## Os01g0723600 (Ribose-phosphate pyrophosphokinase 3, chloroplastic), Oryza sativa

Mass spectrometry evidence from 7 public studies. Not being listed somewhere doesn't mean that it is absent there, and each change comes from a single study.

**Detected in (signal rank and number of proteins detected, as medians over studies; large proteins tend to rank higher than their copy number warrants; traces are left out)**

- leaf; rank 1500 of 6200 (5 studies, 990 to 3700)
- seed; rank 1800 of 6000 (1 study)
- leaf (Oryza sativa with Magnaporthe oryzae); rank 1200 of 2300 (1 study)
- anther; rank 1300 of 2000 (1 study)
- seedling; rank 2800 of 4200 (1 study)